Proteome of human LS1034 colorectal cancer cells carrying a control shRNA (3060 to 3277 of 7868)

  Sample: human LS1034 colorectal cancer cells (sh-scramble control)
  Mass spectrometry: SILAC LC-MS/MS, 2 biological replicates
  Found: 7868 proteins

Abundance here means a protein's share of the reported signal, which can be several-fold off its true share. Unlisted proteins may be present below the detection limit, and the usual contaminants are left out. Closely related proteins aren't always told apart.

  UBQLN4 Ubiquilin-4 [Q9NRR5] | 39 ppm
  PLGRKT Plasminogen receptor (KT) [Q9HBL7] | 39 ppm
  MADD MAP kinase-activating death domain protein [Q8WXG6] | 38 ppm
  CNOT10 CCR4-NOT transcription complex subunit 10 [Q9H9A5] | 38 ppm
  EXOC3 Exocyst complex component 3 [O60645] | 38 ppm
  GALNT1 Polypeptide N-acetylgalactosaminyltransferase 1 [Q10472] | 38 ppm
  CHCHD2/CHCHD2P9 Coiled-coil-helix-coiled-coil-helix domain-containing protein 2 [Q9Y6H1] | 38 ppm
  TFB2M Dimethyladenosine transferase 2, mitochondrial [Q9H5Q4] | 38 ppm
  FOXL2NB FOXL2 neighbor protein [Q6ZUU3] | 38 ppm, detected in 1 of 2
  POLR1D DNA-directed RNA polymerases I and III subunit RPAC2 [P0DPB6] | 38 ppm
  ATXN2 Ataxin-2 [Q99700] | 38 ppm
  TMEM192 Transmembrane protein 192 [Q8IY95] | 38 ppm
  RAB4A Ras-related protein Rab-4A [P20338] | 38 ppm
  INPPL1 Phosphatidylinositol 3,4,5-trisphosphate 5-phosphatase 2 [O15357] | 38 ppm
  UXS1 UDP-glucuronic acid decarboxylase 1 [Q8NBZ7] | 38 ppm
  HSD17B7 3-keto-steroid reductase/17-beta-hydroxysteroid dehydrogenase 7 [P56937] | 38 ppm
  IKBKG NF-kappa-B essential modulator [Q9Y6K9] | 38 ppm
  ZZEF1 Zinc finger ZZ-type and EF-hand domain-containing protein 1 [O43149] | 38 ppm
  PTK2B Protein-tyrosine kinase 2-beta [Q14289] | 38 ppm
  WDR26 WD repeat-containing protein 26 [Q9H7D7] | 38 ppm
  ERCC6 DNA excision repair protein ERCC-6 [Q03468] | 38 ppm
  CCDC86 Coiled-coil domain-containing protein 86 [Q9H6F5] | 38 ppm
  SCCPDH Saccharopine dehydrogenase-like oxidoreductase [Q8NBX0] | 38 ppm
  DYNLRB1 Dynein light chain roadblock-type 1 [Q9NP97] | 38 ppm
  CDIPT CDP-diacylglycerol--inositol 3-phosphatidyltransferase [O14735] | 38 ppm
  LCMT1 Leucine carboxyl methyltransferase 1 [Q9UIC8] | 38 ppm
  RNF114 E3 ubiquitin-protein ligase RNF114 [Q9Y508] | 38 ppm
  GSKIP GSK3B-interacting protein [Q9P0R6] | 38 ppm
  CTTNBP2NL CTTNBP2 N-terminal-like protein [Q9P2B4] | 38 ppm
  PHF5A PHD finger-like domain-containing protein 5A [Q7RTV0] | 38 ppm
  CHP1 Calcineurin B homologous protein 1 [Q99653] | 38 ppm
  MCU Calcium uniporter protein, mitochondrial [Q8NE86] | 38 ppm
  FGD3 FYVE, RhoGEF and PH domain-containing protein 3 [Q5JSP0] | 38 ppm
  MRM1 rRNA methyltransferase 1, mitochondrial [Q6IN84] | 38 ppm
  CHLSN Protein cholesin [Q9BRJ6] | 38 ppm
  EPB41L5 Band 4.1-like protein 5 [Q9HCM4] | 38 ppm
  PHIP PH-interacting protein [Q8WWQ0] | 38 ppm
  REPS1 RalBP1-associated Eps domain-containing protein 1 [Q96D71] | 38 ppm
  PPP4C Serine/threonine-protein phosphatase 4 catalytic subunit [P60510] | 38 ppm
  SGK2 Serine/threonine-protein kinase Sgk2 [Q9HBY8] | 38 ppm
  PI4KA Phosphatidylinositol 4-kinase alpha [P42356] | 38 ppm
  SHCBP1 SHC SH2 domain-binding protein 1 [Q8NEM2] | 38 ppm
  GOSR2 Golgi SNAP receptor complex member 2 [O14653] | 38 ppm
  NUDCD3 NudC domain-containing protein 3 [Q8IVD9] | 38 ppm
  PPIF Peptidyl-prolyl cis-trans isomerase F, mitochondrial [P30405] | 38 ppm
  THOC6 THO complex subunit 6 [Q86W42] | 37 ppm
  NEO1 Neogenin [Q92859] | 37 ppm
  RBM6 RNA-binding protein 6 [P78332] | 37 ppm
  CCDC91 Coiled-coil domain-containing protein 91 [Q7Z6B0] | 37 ppm
  MED14 Mediator of RNA polymerase II transcription subunit 14 [O60244] | 37 ppm
  GTPBP10 GTP-binding protein 10 [A4D1E9] | 37 ppm
  MRPL10 Large ribosomal subunit protein uL10m [Q7Z7H8] | 37 ppm
  MISP3 Uncharacterized protein MISP3 [Q96FF7] | 37 ppm
  LPXN Leupaxin [O60711] | 37 ppm
  TAX1BP3 Tax1-binding protein 3 [O14907] | 37 ppm
  DHX8 ATP-dependent RNA helicase DHX8 [Q14562] | 37 ppm
  XRCC1 DNA repair protein XRCC1 [P18887] | 37 ppm
  ARIH1 E3 ubiquitin-protein ligase ARIH1 [Q9Y4X5] | 37 ppm
  DCBLD2 Discoidin, CUB and LCCL domain-containing protein 2 [Q96PD2] | 37 ppm
  PACSIN3 Protein kinase C and casein kinase substrate in neurons protein 3 [Q9UKS6] | 37 ppm
  NADSYN1 Glutamine-dependent NAD(+) synthetase [Q6IA69] | 37 ppm
  STEAP3 Metalloreductase STEAP3 [Q658P3] | 37 ppm
  BCAR1 Breast cancer anti-estrogen resistance protein 1 [P56945] | 37 ppm
  DCAF7 DDB1- and CUL4-associated factor 7 [P61962] | 37 ppm
  YTHDC1 YTH domain-containing protein 1 [Q96MU7] | 37 ppm
  MRPL23 Large ribosomal subunit protein uL23m [Q16540] | 37 ppm
  FAM234A Protein FAM234A [Q9H0X4] | 37 ppm
  TAMM41 Phosphatidate cytidylyltransferase, mitochondrial [Q96BW9] | 37 ppm
  TBC1D23 TBC1 domain family member 23 [Q9NUY8] | 37 ppm
  FHL2 Four and a half LIM domains protein 2 [Q14192] | 37 ppm
  DCUN1D1 DCN1-like protein 1 [Q96GG9] | 37 ppm
  ATP5PF ATP synthase peripheral stalk subunit F6, mitochondrial [P18859] | 37 ppm
  RBBP5 Retinoblastoma-binding protein 5 [Q15291] | 37 ppm
  SRP19 Signal recognition particle 19 kDa protein [P09132] | 37 ppm
  SMARCE1 SWI/SNF-related matrix-associated actin-dependent regulator of chromatin subfamily E member 1 [Q969G3] | 37 ppm
  STAU2 Double-stranded RNA-binding protein Staufen homolog 2 [Q9NUL3] | 37 ppm
  TMCO1 Calcium load-activated calcium channel [Q9UM00] | 37 ppm
  MRPS10 Small ribosomal subunit protein uS10m [P82664] | 37 ppm
  JAGN1 Protein jagunal homolog 1 [Q8N5M9] | 37 ppm
  ABRAXAS2 BRISC complex subunit Abraxas 2 [Q15018] | 37 ppm
  CAAP1 Caspase activity and apoptosis inhibitor 1 [Q9H8G2] | 37 ppm
  MRPL20 Large ribosomal subunit protein bL20m [Q9BYC9] | 37 ppm
  CRAT Carnitine O-acetyltransferase [P43155] | 37 ppm
  DFFA DNA fragmentation factor subunit alpha [O00273] | 37 ppm
  STRIP1 Striatin-interacting protein 1 [Q5VSL9] | 37 ppm
  SLC5A6 Sodium-dependent multivitamin transporter [Q9Y289] | 37 ppm
  WASH3P/WASH2P/WASH6P/… Putative WAS protein family homolog 3 [C4AMC7] | 37 ppm
  IFI30 Gamma-interferon-inducible lysosomal thiol reductase [P13284] | 37 ppm
  GSK3B Glycogen synthase kinase-3 beta [P49841] | 37 ppm
  COPS8 COP9 signalosome complex subunit 8 [Q99627] | 36 ppm
  TRAPPC8 Trafficking protein particle complex subunit 8 [Q9Y2L5] | 36 ppm
  EED Polycomb protein EED [O75530] | 36 ppm
  RABL6 Rab-like protein 6 [Q3YEC7] | 36 ppm
  RPUSD2 Pseudouridylate synthase RPUSD2 [Q8IZ73] | 36 ppm
  REXO2 Oligoribonuclease, mitochondrial [Q9Y3B8] | 36 ppm
  NARS2 Asparaginyl-tRNA synthetase [Q96I59] | 36 ppm
  BCAM Basal cell adhesion molecule [P50895] | 36 ppm
  IRF3 Interferon regulatory factor 3 [Q14653] | 36 ppm
  MED24 Mediator of RNA polymerase II transcription subunit 24 [O75448] | 36 ppm
  XPC DNA repair protein complementing XP-C cells [Q01831] | 36 ppm
  USP3 Ubiquitin carboxyl-terminal hydrolase 3 [Q9Y6I4] | 36 ppm
  DHFR Dihydrofolate reductase [P00374] | 36 ppm
  ZC3H18 Zinc finger CCCH domain-containing protein 18 [Q86VM9] | 36 ppm
  AVL9 Late secretory pathway protein AVL9 homolog [Q8NBF6] | 36 ppm
  IRF6 Interferon regulatory factor 6 [O14896] | 36 ppm
  SYNJ2BP Synaptojanin-2-binding protein [P57105] | 36 ppm
  PIGK GPI-anchor transamidase [Q92643] | 36 ppm
  GTF3C2 General transcription factor 3C polypeptide 2 [Q8WUA4] | 36 ppm
  PIGO GPI ethanolamine phosphate transferase 3, catalytic subunit [Q8TEQ8] | 36 ppm
  LSG1 Large subunit GTPase 1 homolog [Q9H089] | 36 ppm
  EXOC2 Exocyst complex component 2 [Q96KP1] | 36 ppm
  HIRIP3 HIRA-interacting protein 3 [Q9BW71] | 36 ppm
  CLRN3 Clarin-3 [Q8NCR9] | 36 ppm
  PTGR3 Prostaglandin reductase 3 [Q8N4Q0] | 36 ppm
  RAI14 Ankycorbin [Q9P0K7] | 36 ppm
  PPP2R5E Serine/threonine-protein phosphatase 2A 56 kDa regulatory subunit epsilon isoform [Q16537] | 36 ppm
  FADD FAS-associated death domain protein [Q13158] | 36 ppm
  RSRC2 Arginine/serine-rich coiled-coil protein 2 [Q7L4I2] | 36 ppm
  CTCF Transcriptional repressor CTCF [P49711] | 36 ppm
  HEATR3 HEAT repeat-containing protein 3 [Q7Z4Q2] | 36 ppm
  HOOK2 Protein Hook homolog 2 [Q96ED9] | 36 ppm
  XPO4 Exportin-4 [Q9C0E2] | 36 ppm
  DIMT1 Dimethyladenosine transferase [Q9UNQ2] | 36 ppm
  LTV1 Protein LTV1 homolog [Q96GA3] | 36 ppm
  METTL5 rRNA N(6)-adenosine-methyltransferase METTL5 [Q9NRN9] | 36 ppm
  UTP25 U3 small nucleolar RNA-associated protein 25 homolog [Q68CQ4] | 36 ppm
  CDC40 Pre-mRNA-processing factor 17 [O60508] | 36 ppm
  KIF22 Kinesin-like protein KIF22 [Q14807] | 36 ppm
  KIF3A Kinesin-like protein KIF3A [Q9Y496] | 36 ppm
  DDX55 ATP-dependent RNA helicase DDX55 [Q8NHQ9] | 36 ppm
  ABHD16A Phosphatidylserine lipase ABHD16A [O95870] | 36 ppm
  TCF20 Transcription factor 20 [Q9UGU0] | 36 ppm
  UBP1 Upstream-binding protein 1 [Q9NZI7] | 36 ppm
  MED23 Mediator of RNA polymerase II transcription subunit 23 [Q9ULK4] | 36 ppm
  NUP58 Nucleoporin p58/p45 [Q9BVL2] | 36 ppm
  MRPL22 Large ribosomal subunit protein uL22m [Q9NWU5] | 35 ppm
  ADI1 Acireductone dioxygenase [Q9BV57] | 35 ppm
  RDH14 Retinol dehydrogenase 14 [Q9HBH5] | 35 ppm
  VPS36 Vacuolar protein-sorting-associated protein 36 [Q86VN1] | 35 ppm
  MOCS3 Adenylyltransferase and sulfurtransferase MOCS3 [O95396] | 35 ppm
  GNPAT Dihydroxyacetone phosphate acyltransferase [O15228] | 35 ppm
  MTMR1 Phosphatidylinositol-3-phosphate phosphatase MTMR1 [Q13613] | 35 ppm
  MRPL40 Large ribosomal subunit protein mL40 [Q9NQ50] | 35 ppm
  PHPT1 14 kDa phosphohistidine phosphatase [Q9NRX4] | 35 ppm
  DHX37 Probable ATP-dependent RNA helicase DHX37 [Q8IY37] | 35 ppm
  ORC3 Origin recognition complex subunit 3 [Q9UBD5] | 35 ppm
  TLE3 Transducin-like enhancer protein 3 [Q04726] | 35 ppm
  MRPL21 Large ribosomal subunit protein bL21m [Q7Z2W9] | 35 ppm
  EML3 Echinoderm microtubule-associated protein-like 3 [Q32P44] | 35 ppm
  AVEN Cell death regulator Aven [Q9NQS1] | 35 ppm
  PALS1 Protein PALS1 [Q8N3R9] | 35 ppm
  ABRACL Costars family protein ABRACL [Q9P1F3] | 35 ppm
  WDR33 pre-mRNA 3' end processing protein WDR33 [Q9C0J8] | 35 ppm
  FRYL Protein furry homolog-like [O94915] | 35 ppm
  MRPL57 Large ribosomal subunit protein mL63 [Q9BQC6] | 35 ppm
  MICU2 Calcium uptake protein 2, mitochondrial [Q8IYU8] | 35 ppm
  ANKZF1 tRNA endonuclease ANKZF1 [Q9H8Y5] | 35 ppm
  RUSF1 RUS family member 1 [Q96GQ5] | 35 ppm
  GABPA GA-binding protein alpha chain [Q06546] | 35 ppm
  TCIRG1 V-type proton ATPase 116 kDa subunit a 3 [Q13488] | 35 ppm
  DPH6 Diphthine--ammonia ligase [Q7L8W6] | 35 ppm
  HK2 Hexokinase-2 [P52789] | 35 ppm
  ELMO2 Engulfment and cell motility protein 2 [Q96JJ3] | 35 ppm
  SMAD4 Mothers against decapentaplegic homolog 4 [Q13485] | 35 ppm
  MAD2L1 Mitotic spindle assembly checkpoint protein MAD2A [Q13257] | 35 ppm
  FAM98A Protein FAM98A [Q8NCA5] | 35 ppm
  MTHFS 5-formyltetrahydrofolate cyclo-ligase [P49914] | 35 ppm
  TRMT61A tRNA (adenine(58)-N(1))-methyltransferase catalytic subunit TRMT61A [Q96FX7] | 35 ppm
  DUS3L tRNA-dihydrouridine(47) synthase [NAD(P)(+)]-like [Q96G46] | 35 ppm
  FHIP2B FHF complex subunit HOOK-interacting protein 2B [Q86V87] | 35 ppm
  MRPL47 Large ribosomal subunit protein uL29m [Q9HD33] | 35 ppm
  MGA MAX gene-associated protein [Q8IWI9] | 35 ppm
  SCAF8 SR-related and CTD-associated factor 8 [Q9UPN6] | 35 ppm
  UBXN4 UBX domain-containing protein 4 [Q92575] | 35 ppm
  ZNF598 E3 ubiquitin-protein ligase ZNF598 [Q86UK7] | 34 ppm
  KIFC1 Kinesin-like protein KIFC1 [Q9BW19] | 34 ppm
  ATP6V1F V-type proton ATPase subunit F [Q16864] | 34 ppm
  LLGL1 Lethal(2) giant larvae protein homolog 1 [Q15334] | 34 ppm
  UBE2E1/UBE2E2 Ubiquitin-conjugating enzyme E2 E1 [P51965] | 34 ppm
  POLR3C DNA-directed RNA polymerase III subunit RPC3 [Q9BUI4] | 34 ppm
  ORC2 Origin recognition complex subunit 2 [Q13416] | 34 ppm
  PTS 6-pyruvoyl tetrahydrobiopterin synthase [Q03393] | 34 ppm
  VIRMA Protein virilizer homolog [Q69YN4] | 34 ppm
  PTPRF Receptor-type tyrosine-protein phosphatase F [P10586] | 34 ppm
  HNMT Histamine N-methyltransferase [P50135] | 34 ppm
  GID8 Glucose-induced degradation protein 8 homolog [Q9NWU2] | 34 ppm
  MICOS13 MICOS complex subunit MIC13 [Q5XKP0] | 34 ppm
  MRPL14 Large ribosomal subunit protein uL14m [Q6P1L8] | 34 ppm
  RRN3 RNA polymerase I-specific transcription initiation factor RRN3 [Q9NYV6] | 34 ppm
  PARG Poly(ADP-ribose) glycohydrolase [Q86W56] | 34 ppm
  COMMD3 COMM domain-containing protein 3 [Q9UBI1] | 34 ppm
  PPIL3 Peptidyl-prolyl cis-trans isomerase-like 3 [Q9H2H8] | 34 ppm
  TTC1 Tetratricopeptide repeat protein 1 [Q99614] | 34 ppm
  MTR Methionine synthase [Q99707] | 34 ppm
  NDUFB7 NADH dehydrogenase [ubiquinone] 1 beta subcomplex subunit 7 [P17568] | 34 ppm
  VPS39 Vam6/Vps39-like protein [Q96JC1] | 34 ppm
  EI24 Etoposide-induced protein 2.4 homolog [O14681] | 34 ppm
  COQ6 Ubiquinone biosynthesis monooxygenase COQ6, mitochondrial [Q9Y2Z9] | 34 ppm
  ADAM15 Disintegrin and metalloproteinase domain-containing protein 15 [Q13444] | 34 ppm
  NUCB2 Nucleobindin-2 [P80303] | 34 ppm
  ANKRD28 Serine/threonine-protein phosphatase 6 regulatory ankyrin repeat subunit A [O15084] | 34 ppm
  EHMT1 Histone-lysine N-methyltransferase EHMT1 [Q9H9B1] | 34 ppm
  ZNF185 Zinc finger protein 185 [O15231] | 34 ppm
  PAWR PRKC apoptosis WT1 regulator protein [Q96IZ0] | 34 ppm
  STK11IP Serine/threonine-protein kinase 11-interacting protein [Q8N1F8] | 34 ppm
  GCC1 GRIP and coiled-coil domain-containing protein 1 [Q96CN9] | 34 ppm
  INPP1 Inositol polyphosphate 1-phosphatase [P49441] | 34 ppm
  METTL26 Methyltransferase-like 26 [Q96S19] | 34 ppm
  CEP55 Centrosomal protein of 55 kDa [Q53EZ4] | 34 ppm
  DDX31 ATP-dependent DNA helicase DDX31 [Q9H8H2] | 34 ppm
  PPIP5K2 Inositol hexakisphosphate and diphosphoinositol-pentakisphosphate kinase 2 [O43314] | 34 ppm
  MPHOSPH10 U3 small nucleolar ribonucleoprotein protein MPP10 [O00566] | 34 ppm
  ADGRG1 Adhesion G-protein coupled receptor G1 [Q9Y653] | 34 ppm
  NUDCD2 NudC domain-containing protein 2 [Q8WVJ2] | 34 ppm
  PDE4DIP Myomegalin [Q5VU43] | 34 ppm
  PDF Peptide deformylase, mitochondrial [Q9HBH1] | 34 ppm
  NFKB2 Nuclear factor NF-kappa-B p100 subunit [Q00653] | 34 ppm
  NDUFS5 NADH dehydrogenase [ubiquinone] iron-sulfur protein 5 [O43920] | 34 ppm